# Proteins co-purifying with full-length GFP-tagged MKLP2 (KIF20A) from human cells, compared with GFP alone

MKLP2 (KIF20A) is a kinesin-6 motor protein needed for cytokinesis. It moves the chromosomal passenger complex (CPC) from the chromosomes to the spindle midzone and the equatorial cortex at anaphase. Full-length MKLP2 fused to GFP was isolated from cultured human cells with GFP affinity beads, and its co-purifying proteins were compared with those isolated with GFP alone.

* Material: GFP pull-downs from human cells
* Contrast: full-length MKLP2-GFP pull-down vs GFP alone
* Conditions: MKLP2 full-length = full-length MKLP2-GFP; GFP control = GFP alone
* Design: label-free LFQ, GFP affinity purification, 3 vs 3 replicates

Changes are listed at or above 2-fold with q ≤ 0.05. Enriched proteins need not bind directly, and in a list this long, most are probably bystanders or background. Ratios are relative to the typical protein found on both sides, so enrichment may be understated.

Of 442 proteins tested, 124 were enriched.

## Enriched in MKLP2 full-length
* KIF20A, Kinesin-like protein KIF20A	4000×, 3/3 agree
* LMAN1, Protein ERGIC-53	2500×, 3/3 agree
* PHGDH, D-3-phosphoglycerate dehydrogenase	730×, 3/3 agree
* PRDX3, Thioredoxin-dependent peroxide reductase, mitochondrial	96×, 3/3 agree
* P4HB, Protein disulfide-isomerase	88×, 3/3 agree
* MAP7, Ensconsin	56×, 3/3 agree
* MAP7D2, MAP7 domain-containing protein 2	38×, 3/3 agree
* ERP44, Endoplasmic reticulum resident protein 44	21×, 3/3 agree
* PRDX2, Peroxiredoxin-2	13×, 3/3 agree
* PRDX1, Peroxiredoxin-1	7.9×, 3/3 agree
* MAP7D1, MAP7 domain-containing protein 1	7.7×, 3/3 agree
* ISCA2, Iron-sulfur cluster assembly 2 homolog, mitochondrial	7.4×, 3/3 agree
* HSPA5, Endoplasmic reticulum chaperone BiP	7×, 3/3 agree
* HSPA9, Stress-70 protein, mitochondrial	6.8×, 3/3 agree
* USP7, Ubiquitin carboxyl-terminal hydrolase 7	6.6×, 3/3 agree
* ATXN2L, Ataxin-2-like protein	6.5×, 3/3 agree
* PPP2CA/PPP2CB, Serine/threonine-protein phosphatase 2A catalytic subunit alpha isoform	6.4×, 3/3 agree
* SCAPER, S phase cyclin A-associated protein in the endoplasmic reticulum	5.5×, 3/3 agree
* TPM3, Tropomyosin 3	4.8×, 3/3 agree
* HSPA8, Heat shock cognate 71 kDa protein	4.7×, 3/3 agree
* HSPA1B/HSPA1A, Heat shock 70 kDa protein 1B	4.7×, 3/3 agree
* PPP2R1A, Serine/threonine-protein phosphatase 2A 65 kDa regulatory subunit A alpha isoform	4.5×, 3/3 agree
* PRKDC, DNA-dependent protein kinase catalytic subunit	4.4×, 3/3 agree
* VCP, Transitional endoplasmic reticulum ATPase	4×, 3/3 agree
* H2BC11, Histone H2B type 1-J	4×, 3/3 agree
* H2BC5/H2BC13/H2BC14/…, Histone H2B type 1-D	3.9×, 3/3 agree
* AIFM1, Apoptosis-inducing factor 1, mitochondrial	3.6×, 3/3 agree
* PRMT5, Protein arginine N-methyltransferase 5	3.6×, 3/3 agree
* RBX1, E3 ubiquitin-protein ligase RBX1	3.5×, 3/3 agree
* TXNDC5, Thioredoxin domain-containing protein 5	3.4×, 3/3 agree
* AKAP8L, A-kinase anchor protein 8-like	3.4×, 3/3 agree
* SEC22B, Vesicle-trafficking protein SEC22b	3.3×, 3/3 agree
* PPM1G, Protein phosphatase 1G	3.3×, 3/3 agree
* HSPA4, Heat shock 70 kDa protein 4	3.2×, 3/3 agree
* KHSRP, Far upstream element-binding protein 2	3.1×, 3/3 agree
* BAG2, BAG family molecular chaperone regulator 2	3×, 3/3 agree
* HSPA6/HSPA7, Heat shock 70 kDa protein 6	3×, 3/3 agree
* H3C15/H3C1/H3-3A/…, Histone H3.2	2.9×, 3/3 agree
* TUBB4B, Tubulin beta-4B chain	2.8×, 3/3 agree
* YWHAQ, 14-3-3 protein theta	2.8×, 3/3 agree
* CCT6A, T-complex protein 1 subunit zeta	2.8×, 3/3 agree
* YWHAE, 14-3-3 protein epsilon	2.8×, 3/3 agree
* AIP, AH receptor-interacting protein	2.7×, 3/3 agree
* HSPD1, 60 kDa heat shock protein, mitochondrial	2.7×, 3/3 agree
* ZKSCAN1, Zinc finger protein with KRAB and SCAN domains 1	2.6×, 3/3 agree
* SSBP1, Single-stranded DNA-binding protein, mitochondrial	2.5×, 3/3 agree
* MCM6, DNA replication licensing factor MCM6	2.5×, 3/3 agree
* CCT2, T-complex protein 1 subunit beta	2.5×, 3/3 agree
* HUWE1, E3 ubiquitin-protein ligase HUWE1	2.4×, 3/3 agree
* TIMM8A, Mitochondrial import inner membrane translocase subunit Tim8 A	2.4×, 3/3 agree
* SRPRB, Signal recognition particle receptor subunit beta	2.4×, 3/3 agree
* EEF1A1P5/EEF1A1/EEF1A2, Putative elongation factor 1-alpha-like 3	2.3×, 3/3 agree
* CLTC, Clathrin heavy chain 1	2.3×, 3/3 agree
* CCT5, T-complex protein 1 subunit epsilon	2.3×, 3/3 agree
* YWHAB, 14-3-3 protein beta/alpha	2.2×, 3/3 agree
* NAP1L1, Nucleosome assembly protein 1-like 1	2.2×, 3/3 agree
* TXN, Thioredoxin	2.2×, 3/3 agree
* RBBP7, Histone-binding protein RBBP7	2.1×, 3/3 agree
* NSDHL, Sterol-4-alpha-carboxylate 3-dehydrogenase, decarboxylating	2.1×, 3/3 agree
* KPNB1, Importin subunit beta-1	2.1×, 3/3 agree
* IQSEC1, IQ motif and SEC7 domain-containing protein 1	2.1×, 2/2 agree
* PSMC3, 26S proteasome regulatory subunit 6A	2.1×, 3/3 agree
* HSPA4L, Heat shock 70 kDa protein 4L	2.1×, 3/3 agree
* BCAP31, B-cell receptor-associated protein 31	2×, 3/3 agree

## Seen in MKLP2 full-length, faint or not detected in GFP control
* EPN1, Epsin-1	3/3 replicates
* FBXW11, F-box/WD repeat-containing protein 11	3/3 replicates
* BMS1, Ribosome biogenesis protein BMS1 homolog	3/3 replicates
* TPP1, Tripeptidyl-peptidase 1	3/3 replicates
* PMPCB, Mitochondrial-processing peptidase subunit beta	3/3 replicates
* PMPCA, Mitochondrial-processing peptidase subunit alpha	3/3 replicates
* ZZEF1, Zinc finger ZZ-type and EF-hand domain-containing protein 1	3/3 replicates
* CAMK1, Calcium/calmodulin-dependent protein kinase type 1	3/3 replicates
* YWHAG, 14-3-3 protein gamma	3/3 replicates
* IDE, Insulin-degrading enzyme	3/3 replicates
* ASPH, Aspartyl/asparaginyl beta-hydroxylase	3/3 replicates
* KIF4A/KIF4B, Chromosome-associated kinesin KIF4A	3/3 replicates
* IPO7, Importin-7	3/3 replicates
* TSPYL1, Testis-specific Y-encoded-like protein 1	3/3 replicates
* SET/SETSIP, Protein SET	3/3 replicates
* PPP2R2A, Serine/threonine-protein phosphatase 2A 55 kDa regulatory subunit B alpha isoform	3/3 replicates
* ZIC2/ZIC1, Zinc finger protein ZIC 2	3/3 replicates
* GRN, Progranulin	3/3 replicates
* NDUFA5, NADH dehydrogenase [ubiquinone] 1 alpha subcomplex subunit 5	3/3 replicates
* SKP1, S-phase kinase-associated protein 1	3/3 replicates
* SON, Protein SON	3/3 replicates
* GALNT2, Polypeptide N-acetylgalactosaminyltransferase 2	3/3 replicates
* IMPDH2, Inosine-5'-monophosphate dehydrogenase 2	3/3 replicates
* DBT, Lipoamide acyltransferase component of branched-chain alpha-keto acid dehydrogenase complex, mitochondrial	3/3 replicates
* PSMA1, Proteasome subunit alpha type-1	3/3 replicates
* DDX24, ATP-dependent RNA helicase DDX24	3/3 replicates
* BTRC, F-box/WD repeat-containing protein 1A	3/3 replicates
* ACOT9, Acyl-coenzyme A thioesterase 9, mitochondrial	3/3 replicates
* ZNF460, Zinc finger protein 460	3/3 replicates
* PSMA7, Proteasome subunit alpha type-7	3/3 replicates
* KGD4, Alpha-ketoglutarate dehydrogenase component 4	3/3 replicates
* MLF2, Myeloid leukemia factor 2	3/3 replicates
* RNH1, Ribonuclease inhibitor	3/3 replicates
* RAN, GTP-binding nuclear protein Ran	3/3 replicates
* MCRIP1, Mapk-regulated corepressor-interacting protein 1	3/3 replicates
* ATP23, Mitochondrial inner membrane protease ATP23 homolog	3/3 replicates
* COX6B1, Cytochrome c oxidase subunit 6B1	3/3 replicates
* ZNF664, Zinc finger protein 664	3/3 replicates
* H2BC21/H2BC3/H2BC17/…, Histone H2B type 2-E	3/3 replicates
* UQCRH/UQCRHL, Cytochrome b-c1 complex subunit 6, mitochondrial	3/3 replicates
* FHL3, Four and a half LIM domains protein 3	3/3 replicates
* RHOA, Transforming protein RhoA	3/3 replicates
* MTCL2, Microtubule cross-linking factor 2	3/3 replicates
* HERC2, E3 ubiquitin-protein ligase HERC2	3/3 replicates
* RABL3, Rab-like protein 3	3/3 replicates
* PRDX6, Peroxiredoxin-6	3/3 replicates
* CCDC47, PAT complex subunit CCDC47	3/3 replicates
* PRPF40A, Pre-mRNA-processing factor 40 homolog A	3/3 replicates
* UBE2O, (E3-independent) E2 ubiquitin-conjugating enzyme	3/3 replicates
* SLC27A4, Long-chain fatty acid transport protein 4	3/3 replicates
* PTPN1, Tyrosine-protein phosphatase non-receptor type 1	3/3 replicates
* PSMC1, 26S proteasome regulatory subunit 4	3/3 replicates
* TYSND1, Peroxisomal leader peptide-processing protease	3/3 replicates
* PSMB7, Proteasome subunit beta type-7	3/3 replicates
* PREB, Guanine nucleotide-exchange factor SEC12	3/3 replicates
* RPN2, Dolichyl-diphosphooligosaccharide--protein glycosyltransferase subunit 2	3/3 replicates
* BOLA2, BolA-like protein 2	3/3 replicates
* CKMT1A, Creatine kinase U-type, mitochondrial	3/3 replicates
* TOR1AIP1, Torsin-1A-interacting protein 1	3/3 replicates
* ALDH18A1, Delta-1-pyrroline-5-carboxylate synthase	3/3 replicates

Besides the bait, the microtubule-associated MAP7 family (MAP7, MAP7D1 and MAP7D2) stands out; these proteins bind microtubules and are known to recruit and activate kinesins. Several HSP70-family chaperones and BAG2 also co-purify, which is common for an overexpressed bait. The strong enrichment of ER-resident and luminal proteins such as LMAN1, P4HB, ERP44 and BiP is unexpected for a cytoplasmic motor and may reflect nonspecific binding rather than true partners.